# Tumor necrosis factor receptor superfamily member 8 (TNFRSF8) in Homo sapiens

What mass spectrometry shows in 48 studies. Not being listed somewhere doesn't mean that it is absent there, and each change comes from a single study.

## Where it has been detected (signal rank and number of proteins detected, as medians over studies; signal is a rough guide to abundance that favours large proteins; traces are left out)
lymphoma cell lines	rank 1200 of 9100 (1 study)
HMy2.C1R cells	rank 1300 of 7700 (1 study)
SeAx cells	rank 960 of 3500 (1 study)
T2 cells	rank 1800 of 4700 (1 study)
ovarian carcinoma	rank 1800 of 4400 (1 study)
urine	rank 1300 of 2000 (1 study)
MEG-01 cells	rank 3000 of 7400 (1 study)
RD cells	rank 3300 of 7700 (2 studies, 1700 to 4800)
KYSE-270 cells	rank 3500 of 8300 (1 study)
T cells	rank 2800 of 5300 (2 studies, 2100 to 3600)
JJN-3 cells	rank 3700 of 8400 (1 study)
skin-derived mast cells	rank 2600 of 4100 (1 study)
K562 cells	rank 4000 of 7200 (8 studies, middle half 3200 to 4700)
induced pluripotent stem cells	rank 4500 of 7700 (6 studies, 3600 to 5500)
Jurkat cells	rank 5100 of 8400 (2 studies, 4100 to 6000)
embryoid bodies	rank 5700 of 9500 (1 study)
KBM-7 cells	rank 5100 of 7500 (1 study)
embryonic stem cells	rank 5400 of 8000 (2 studies, 4400 to 6300)

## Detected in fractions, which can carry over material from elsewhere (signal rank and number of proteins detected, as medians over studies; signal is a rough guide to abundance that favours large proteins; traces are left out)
ARH-77 cells, cell surface	rank 96 of 2500 (1 study)
EBV B lymphoblastoid cells, cell surface	rank 150 of 2700 (1 study)
plasma cells, cell surface	rank 170 of 3500 (1 study)
RS4;11 cells, cell surface	rank 180 of 2600 (1 study)
Man-13 embryonic stem cells, culture medium	rank 390 of 2300 (1 study)

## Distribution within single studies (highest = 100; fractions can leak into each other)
EBV B lymphoblastoid cells cell surface 100, RS4;11 cells cell surface 22, SUP-B15 cells cell surface 8
COG-LL-356h cells 100, CCRF-SB cells 59, A3 cells 33, P12-ICHIKAWA cells 24, down to COG-LL-394h cells 2
KYSE-270 cells 100
K562 cells 100, Jurkat cells 23

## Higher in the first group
EBV infection (2 days) vs uninfected [primary B cells isolated from human peripheral blood and cultured]: 1.9× (n=3)
EBV infection (4 days) vs uninfected [primary B cells isolated from human peripheral blood and cultured]: 4.1× (n=3)
EBV infection (7 days) vs uninfected [primary B cells isolated from human peripheral blood and cultured]: 10× (n=3)
EBV infection (14 days) vs uninfected [primary B cells isolated from human peripheral blood and cultured]: 17× (n=3)
EBV infection (28 days) vs uninfected [primary B cells isolated from human peripheral blood and cultured]: 22× (n=3)
MYLIP knockdown vs non-targeting control [lysosomes isolated by Lyso-IP from human K562 CRISPRi cells (total lysosomal extract)]: 1.8× (n=3)
ATP6V1E1 knockdown vs non-targeting control [lysosomes isolated by Lyso-IP from human K562 CRISPRi cells (total lysosomal extract)]: 1.3× (n=3)
RUNX1 depletion vs control [RNA-crosslinked protein interphase (OOPS) from human KU812 cells]: 2× (n=3)
EZH2 inhibitor vs DMSO [human OCI-Ly8 diffuse large B cell lymphoma cells]: 1.6× (n=4)
EZH2 inhibitor vs DMSO [human SU-DHL-6 diffuse large B cell lymphoma cells]: 1.5× (n=4)
tRNALeu(TAA) transfection vs no tRNA, both with 100 nM camptothecin [human TOV-112D ovarian cancer cells treated with transfection reagent]: 2.1× (n=3)

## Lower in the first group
about 31-33 weeks vs about 20 weeks of gestation [albumin-depleted amniotic fluid from pregnant women]: 1.4× (n=7)
embryoid bodies vs iPSCs [embryoid bodies differentiated from human hi12 iPSCs vs human hi12 induced pluripotent stem cells]: 7.8× (n=3)
embryoid body differentiation vs undifferentiated stem cells [embryoid bodies differentiated from human H9 embryonic stem cells vs human H9 embryonic stem cells]: 2.8× (n=3)
embryoid body differentiation vs undifferentiated stem cells [embryoid bodies differentiated from human HS980 embryonic stem cells vs human HS980 embryonic stem cells]: 4.5× (n=3)
venetoclax-azacitidine resistant subline vs parental [human HL-60 acute myeloid leukemia cells]: 3.4× (n=4)
induced hepatocytes vs iPSCs, both control [induced hepatocytes differentiated from human iPSCs in culture vs human induced pluripotent stem cells]: quantified only in iPSC control (n=5)
day 7 of neuronal induction vs undifferentiated iPSCs [human iPSC-derived cells carrying doxycycline-inducible NGN2, cultured feeder-free]: quantified only in iPSC (n=3)
day 14 of neuronal induction vs undifferentiated iPSCs [human iPSC-derived cells carrying doxycycline-inducible NGN2, cultured feeder-free]: quantified only in iPSC (n=3)
ML792 (400 nM, 48 h) vs DMSO vehicle [human ChiPS4 induced pluripotent stem cells]: 2.4× (n=4)
day 17 of differentiation vs day 0 [human induced pluripotent stem cells differentiated into keratinocytes in culture]: quantified only in Day 0 (n=5)
CDS2 knockout vs control sgRNA [human K562 leukemia cells]: 2.8× (n=4)
imatinib-resistant ImR vs parental K562, both drug-free [human K562 chronic myeloid leukemia cells and their imatinib-resistant derivative ImR]: 2.6× (n=4)
imatinib vs untreated in K562 [human K562 chronic myeloid leukemia cells and their imatinib-resistant derivative ImR]: 1.6× (n=4)
LIN28A overexpression vs empty vector [human K562 cells stably transduced with a lentiviral vector]: 1.3× (n=3)
STAU1 knockdown vs control [human RD embryonal rhabdomyosarcoma cells]: 43× (n=3)
chronic vs acute stimulation at day 6 [in vitro stimulated primary human T cells]: 2.9× (n=3)
2% DMSO vs N2B27 medium without DMSO [human naive pluripotent stem cells differentiated in 2D culture toward trophectoderm]: 5.3×

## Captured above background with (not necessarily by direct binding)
StcE E447D pull-down vs unenriched lysate [StcE E447D mucin pull-downs from human K562 leukemia cell lysate vs human K562 leukemia cell lysate]: 1200× (n=3)

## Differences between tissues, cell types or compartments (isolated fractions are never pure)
30,000 g pellet vs 10,000 g pellet [extracellular vesicles from conditioned medium of human Jurkat cells]: 1.6× higher (n=3)
100,000 g pellet vs 10,000 g pellet [extracellular vesicles from conditioned medium of human Jurkat cells]: 2.5× higher (n=3)

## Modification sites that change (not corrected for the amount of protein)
S444 phosphorylation (P28908): 1 day vs 0 min of differentiation [human pluripotent stem cells differentiating into cerebral organoids]: 1.7× lower (n=4)
S444 phosphorylation (P28908): 4 days vs 0 min of differentiation [human pluripotent stem cells differentiating into cerebral organoids]: 2.2× lower (n=4)
S444 phosphorylation (P28908): 8 days vs 0 min of differentiation [human pluripotent stem cells differentiating into cerebral organoids]: 2.1× lower (n=4)
T445 phosphorylation (P28908): SCF (8 min) vs untreated [human skin-derived mast cells cultured from skin]: 6.8× higher (n=3)